Ftcd – Formimidoyltransferase-cyclodeaminase, Rattus norvegicus

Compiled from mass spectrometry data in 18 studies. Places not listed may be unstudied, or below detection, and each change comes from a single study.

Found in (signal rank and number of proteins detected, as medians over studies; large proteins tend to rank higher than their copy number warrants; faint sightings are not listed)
liver  rank 160 of 3000 (14 studies, middle half 120 to 200)
primary hepatocytes  rank 160 of 2200 (1 study)
kidney  rank 3400 of 7300 (3 studies, 3200 to 4500)

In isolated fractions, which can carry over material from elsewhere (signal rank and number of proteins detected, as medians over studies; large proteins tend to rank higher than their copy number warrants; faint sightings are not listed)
liver, microsomes  rank 430 of 5400 (1 study)

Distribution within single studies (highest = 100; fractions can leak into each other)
liver 100, kidney 1

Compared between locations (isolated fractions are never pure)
Rattus norvegicus; brain vs liver: quantified only in liver (n=3)
Rattus norvegicus; kidney vs liver: quantified only in liver (n=3)
Rattus norvegicus; liver vs brain: 47x higher (n=8, technical repeats)
Rattus norvegicus; testis vs liver, both fresh frozen: quantified only in liver frozen (n=4)
Rattus norvegicus; testis vs liver: quantified only in liver (n=3)